Gmps, GMP synthase [glutamine-hydrolyzing] in Mus musculus [Q3THK7] (entries 1 to 227 of 454)

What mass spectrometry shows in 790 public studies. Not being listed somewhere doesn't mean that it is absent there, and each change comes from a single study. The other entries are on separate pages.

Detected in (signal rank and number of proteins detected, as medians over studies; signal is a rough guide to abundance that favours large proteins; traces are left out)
round spermatids | no. 140 of 6100 (2 studies, 100 to 180)
embryo head | no. 200 of 7400 (1 study)
blood progenitor cells | no. 240 of 8300 (1 study)
retinal progenitor cells | no. 180 of 4700 (1 study)
activated splenocytes | no. 190 of 5000 (1 study)
B16-F10 cells | no. 240 of 7400 (1 study)
ML-1 cells | no. 250 of 7000 (1 study)
spermatocytes | no. 260 of 7000 (1 study)
cortical neurons (Mus musculus with West Nile virus) | no. 220 of 4800 (1 study)
spermatogonia | no. 240 of 5900 (2 studies, 190 to 300)
testis | no. 230 of 5200 (9 studies, middle half 180 to 390)
neocortex | no. 260 of 5100 (1 study)
KPK cells | no. 220 of 3700 (1 study)
lung fibroblasts | no. 310 of 7100 (1 study)
head | no. 280 of 5800 (1 study)
LM3 cells | no. 290 of 5800 (1 study)
NSC-34 cells | no. 320 of 6300 (1 study)
CLU177 cells | no. 260 of 4100 (1 study)
posterior presomitic mesoderm | no. 360 of 7400 (1 study)
midbrain | no. 300 of 5100 (1 study)
somites | no. 370 of 7500 (1 study)
anterior presomitic mesoderm | no. 380 of 7500 (1 study)
spinal cord neural stem cells | no. 320 of 5400 (1 study)
MutuDC cells | no. 360 of 6400 (1 study)
bone marrow inflammatory monocytes | no. 370 of 6700 (1 study)
E0771 cells | no. 360 of 6000 (1 study)
Ba/F3 cells | no. 330 of 4900 (3 studies, 290 to 360)
lymph node T cells | no. 390 of 7000 (1 study)
B16 cells | no. 350 of 5600 (1 study)
gastruloids | no. 350 of 5000 (1 study)
MPC3 cells | no. 260 of 2500 (1 study)
Hoxb8-FL cells | no. 280 of 2600 (1 study)
cytotoxic T cells | no. 440 of 6600 (5 studies, 260 to 560)
MH22a cells | no. 440 of 6300 (1 study)
LLC cells | no. 420 of 5500 (1 study)
ovary | no. 490 of 6900 (2 studies, 480 to 500)
germinal vesicle oocytes | no. 370 of 3800 (2 studies, 230 to 520)
embryonic cerebral cortex | no. 480 of 6200 (2 studies, 280 to 680)
iKras PDAC cells | no. 440 of 5100 (1 study)
kidney medullary cells | no. 400 of 4200 (1 study)
embryonic stem cells | no. 440 of 4900 (26 studies, middle half 300 to 690)
cardiac endothelial cells | no. 290 of 2100 (1 study)
embryo | no. 470 of 5400 (2 studies, 290 to 650)
T-cell blasts | no. 420 of 4100 (1 study)
mini-oocytes | no. 510 of 6000 (1 study)
small cell lung cancer cells | no. 500 of 5700 (1 study)
CD8+ T cells | no. 550 of 6500 (15 studies, middle half 430 to 730)
Pfa1 cells | no. 430 of 4100 (1 study)
muscle satellite cells | no. 350 of 2700 (1 study)
activated B cells | no. 600 of 7800 (2 studies, 530 to 670)
mIMCD-3 cells | no. 490 of 5100 (2 studies, 290 to 690)
Th2 cells | no. 590 of 7200 (2 studies, 500 to 680)
lung tumor-derived cells | no. 300 of 1800 (1 study)
lineage-negative bone marrow cells | no. 440 of 4000 (1 study)
neural stem cells | no. 430 of 3600 (4 studies, 300 to 470)
fibroblasts | no. 580 of 6400 (2 studies, 380 to 780)
lung adenocarcinoma cells | no. 540 of 5500 (1 study)
spinal cord stem cell cultures | no. 510 of 4900 (1 study)
pluripotent stem cells | no. 610 of 7000 (1 study)
NIH-3T3 cells | no. 480 of 4300 (9 studies, middle half 330 to 580)
activated CD4+ T cells | no. 500 of 4600 (2 studies, 350 to 660)
neuroblastoma tumor | no. 680 of 8200 (2 studies, 640 to 720)
thymus | no. 660 of 7800 (3 studies, 380 to 760)
hepatoma cells | no. 700 of 8600 (1 study)
embryonic fibroblasts | no. 530 of 4800 (26 studies, middle half 400 to 870)
preCFU-E bone marrow progenitors | no. 510 of 4400 (1 study)
N9 microglia | no. 620 of 6300 (1 study)
CT26 cells | no. 370 of 2100 (1 study)
AML12 cells | no. 520 of 4100 (3 studies, 450 to 890)
AML cells | no. 620 of 5600 (1 study)
bEnd.3 cells | no. 600 of 5300 (2 studies, 520 to 690)
T cells | no. 650 of 6100 (3 studies, 520 to 1300)
skin fibroblasts | no. 610 of 5400 (1 study)
neural progenitor cells | no. 410 of 2400 (3 studies, 400 to 480)
bone marrow pro/pre-B cells | no. 550 of 4200 (1 study)
blastocyst | no. 550 of 4200 (5 studies, 360 to 880)
primary neurons | no. 820 of 9200 (1 study)
KP-1 cells | no. 520 of 3600 (1 study)
Th17 cells | no. 590 of 4600 (2 studies, 370 to 810)
pancreatic epithelial cells | no. 650 of 5400 (1 study)
BV-2 cells | no. 690 of 6000 (5 studies, 440 to 1100)
glomeruli | no. 880 of 9700 (1 study)
NCU10K cells | no. 550 of 3600 (1 study)
hematopoietic progenitor cells | no. 760 of 6600 (1 study)
tail tendon | no. 450 of 2300 (1 study)
diaphragm | no. 740 of 6100 (1 study)
full-grown oocytes | no. 530 of 3200 (2 studies, 470 to 600)
preMegE bone marrow progenitors | no. 620 of 4200 (1 study)
prefrontal cortex | no. 720 of 5600 (4 studies, 480 to 1000)
forebrain excitatory neurons | no. 680 of 4700 (1 study)
cortical neurons | no. 690 of 4900 (9 studies, middle half 500 to 910)
inhibitory forebrain neurons | no. 610 of 3800 (1 study)
C2C12 cells | no. 780 of 6100 (2 studies, 460 to 1100)
tenocytes | no. 800 of 6200 (1 study)
intestinal organoids | no. 690 of 4600 (3 studies, 520 to 1000)
thalamus | no. 730 of 5200 (2 studies, 530 to 930)
MII oocytes | no. 740 of 5200 (3 studies, 360 to 920)
Pfa1 embryonic fibroblasts | no. 450 of 1900 (1 study)
pancreatic beta cells | no. 550 of 2700 (2 studies, 480 to 610)
reticulocytes | no. 470 of 2000 (1 study)
IMG microglial cells | no. 940 of 7700 (2 studies, 890 to 980)
liver endothelial cells | no. 680 of 4100 (1 study)
lung tumor | no. 760 of 5000 (2 studies, 340 to 1200)
spleen | no. 860 of 6300 (12 studies, middle half 660 to 1300)
leukemia stem cells | no. 840 of 6100 (2 studies, 580 to 1100)
natural killer cells | no. 740 of 4600 (2 studies, 640 to 830)
cardiac outflow tract | no. 870 of 6200 (1 study)
spleen T cells | no. 640 of 3300 (1 study)
1-cell embryo | no. 500 of 2000 (2 studies, 430 to 580)
γδT17 cells | no. 880 of 6100 (1 study)
back skin | no. 680 of 3600 (1 study)
late 1-cell embryo | no. 820 of 5200 (2 studies, 780 to 860)
hepatocytes | no. 800 of 4900 (4 studies, 740 to 4400)
LSK hematopoietic stem and progenitor cells | no. 440 of 1500 (1 study)
Y1 cells | no. 670 of 3400 (1 study)
RAW264.7 cells (Mus musculus with Streptococcus suis) | no. 610 of 2800 (1 study)
Hepa 1-6 cells | no. 900 of 6100 (2 studies, 480 to 1300)
podocytes | no. 850 of 5500 (2 studies, 380 to 1300)
bone marrow monocytes | no. 740 of 4100 (1 study)
Neuro-2a cells | no. 970 of 6900 (3 studies, 560 to 1800)
pericytes | no. 820 of 5000 (1 study)
muscle stem cells | no. 890 of 5900 (2 studies, 390 to 1400)
oocytes | no. 520 of 2000 (8 studies, middle half 370 to 680)
neural retina | no. 920 of 6200 (2 studies, 900 to 950)
spleen B cells | no. 900 of 5900 (2 studies, 900 to 910)
2-cell embryo | no. 510 of 1800 (2 studies, 460 to 550)
granulosa cells | no. 670 of 3200 (1 study)
late 2-cell embryo | no. 860 of 5200 (2 studies, 840 to 870)
paw skin | no. 990 of 6900 (2 studies, 890 to 1100)
MEF cells | no. 860 of 5100 (1 study)
J774A.1 cells | no. 930 of 5900 (1 study)
TtT/GF cells | no. 540 of 2000 (1 study)
pre-B cells | no. 670 of 3000 (2 studies, 360 to 980)
Hoxb8 progenitor cells | no. 850 of 4800 (1 study)
4-cell embryo | no. 510 of 1700 (4 studies, 470 to 860)
blood myeloid cells | no. 970 of 6000 (1 study)
alveolar type 2 cells | no. 760 of 3700 (1 study)
CD4+ T cells | no. 980 of 6100 (9 studies, middle half 790 to 1100)
dendritic cells | no. 300 of 560 (1 study)
ventral tegmental area | no. 730 of 3200 (1 study)
activated T cells | no. 610 of 2300 (1 study)
reprogrammed hepatocytes | no. 800 of 3800 (1 study)
B cells | no. 1000 of 6000 (3 studies, 660 to 1300)
RAW264.7 cells | no. 940 of 5100 (4 studies, 750 to 1100)
striatum | no. 950 of 5100 (9 studies, middle half 740 to 1100)
Paneth cells | no. 900 of 4600 (1 study)
pancreatic cancer organoids | no. 950 of 5100 (1 study)
naive CD8+ T cells | no. 920 of 4700 (2 studies, 770 to 1100)
forebrain | no. 910 of 4700 (2 studies, 800 to 1000)
large intestine | no. 1100 of 7300 (1 study)
CGR8 cells | no. 1000 of 6000 (1 study)
pancreatic cancer cells | no. 1100 of 7100 (1 study)
metaphase II oocytes | no. 550 of 1600 (1 study)
mammary tumor cells | no. 710 of 2800 (2 studies, 520 to 900)
preosteoclasts | no. 1000 of 5600 (1 study)
8-cell embryo | no. 590 of 1900 (4 studies, 530 to 900)
brain | no. 910 of 4400 (45 studies, middle half 680 to 1100)
Paneth cells (Mus musculus with Salmonella enterica) | no. 930 of 4600 (1 study)
osteoclasts | no. 800 of 3400 (1 study)
cortical astrocytes | no. 850 of 3900 (2 studies, 750 to 950)
corpus callosum | no. 990 of 5100 (2 studies, 700 to 1300)
morula | no. 680 of 2400 (4 studies, 560 to 910)
cancer-associated fibroblasts | no. 1000 of 5500 (1 study)
naive CD4+ T cells | no. 820 of 3500 (4 studies, 570 to 2100)
fetal liver HSPCs | no. 860 of 3800 (1 study)
colon (Mus musculus with Citrobacter rodentium) | no. 960 of 4700 (1 study)
hippocampus | no. 910 of 4200 (44 studies, middle half 710 to 1200)
cerebral cortex | no. 960 of 4500 (15 studies, middle half 640 to 1100)
left atrium | no. 1000 of 5300 (2 studies, 1000 to 1100)
hypothalamus | no. 900 of 3900 (9 studies, middle half 820 to 1200)
bone marrow | no. 960 of 4400 (4 studies, 610 to 1400)
sciatic nerve | no. 1100 of 5500 (6 studies, 640 to 1600)
dorsal root ganglion | no. 1300 of 7900 (3 studies, 750 to 2000)
hematopoietic stem cells | no. 570 of 1500 (3 studies, 470 to 690)
immortalized bone marrow-derived macrophages | no. 970 of 4400 (5 studies, 470 to 1400)
primary myoblasts | no. 1000 of 5000 (2 studies, 770 to 1300)
immortalized macrophages | no. 860 of 3400 (2 studies, 520 to 1200)
pancreatic islets | no. 1100 of 5700 (6 studies, 860 to 1300)
dentate gyrus granule cell layer | no. 920 of 3700 (1 study)
BMA3.1A7 cells | no. 1100 of 5500 (1 study)
right atrium | no. 1100 of 5500 (2 studies, 1000 to 1300)
cardiomyocytes | no. 970 of 3900 (2 studies, 720 to 1200)
cortico-hippocampal neurons | no. 960 of 3800 (1 study)
dorsal root ganglion macrophages | no. 670 of 1900 (1 study)
olfactory bulb | no. 940 of 3600 (3 studies, 740 to 1000)
gastric epithelial cells | no. 1000 of 4400 (1 study)
brown adipose tissue | no. 1000 of 4300 (11 studies, middle half 850 to 1100)
liver sinusoidal endothelial cells | no. 1300 of 6500 (1 study)
kidney glomerulus | no. 1500 of 8800 (1 study)
muscle | no. 940 of 3500 (2 studies, 660 to 1200)
cortex | no. 800 of 2500 (5 studies, 350 to 1300)
MIN6 cells | no. 1200 of 5600 (2 studies, 680 to 1700)
cortical cultures | no. 1000 of 4200 (1 study)
spinal cord macrophages | no. 1500 of 8400 (1 study)
cortical thymic epithelial cells | no. 870 of 2900 (1 study)
distal colon | no. 1200 of 6000 (1 study)
oocytes and preimplantation embryos | no. 830 of 2600 (1 study)
dentate gyrus | no. 1000 of 3800 (2 studies, 870 to 1100)
proximal colon | no. 1300 of 5900 (1 study)
thoracic aorta | no. 1500 of 7900 (1 study)
small intestine epithelium | no. 1100 of 4200 (2 studies, 300 to 1900)
ileum | no. 1300 of 6100 (1 study)
pancreas | no. 1400 of 7000 (3 studies, 1100 to 1900)
frontal cortex | no. 1200 of 5400 (2 studies, 940 to 1500)
cortical projection neurons | no. 640 of 1400 (1 study)
retina | no. 950 of 3100 (15 studies, middle half 810 to 1300)
ear dermis | no. 760 of 2000 (1 study)
bone marrow neutrophils | no. 1100 of 4000 (3 studies, 1000 to 1600)
hippocampal neurons | no. 1500 of 7300 (2 studies, 1100 to 1900)
left ventricle | no. 1200 of 4800 (5 studies, 750 to 1700)
adipose tissue | no. 1400 of 6500 (1 study)
peritoneal mast cells | no. 1200 of 4700 (1 study)
liver | no. 1200 of 4800 (83 studies, middle half 1000 to 1500)
RIL-175 cells | no. 780 of 1900 (1 study)
GT1-7 cells | no. 1100 of 3700 (1 study)
kidney | no. 1300 of 5200 (24 studies, middle half 1100 to 1700)
bone marrow-derived macrophages | no. 1300 of 5100 (11 studies, middle half 790 to 1700)
hippocampal CA pyramidal cell layer | no. 1100 of 3800 (1 study)
gonadal adipose tissue | no. 1500 of 6400 (1 study)
cortical cultures (Mus musculus with Human alphaherpesvirus 1) | no. 1200 of 4100 (1 study)
calvarial osteoblasts | no. 1300 of 4800 (1 study)
brainstem | no. 1300 of 5000 (2 studies, 1200 to 1400)
peritoneal exudate cells | no. 1300 of 4700 (1 study)
medial prefrontal cortex | no. 910 of 2400 (1 study)
intestinal epithelial cells | no. 1600 of 7300 (1 study)
small intestine | no. 1400 of 6000 (2 studies, 950 to 1900)
spinal cord | no. 1100 of 3300 (5 studies, 810 to 1400)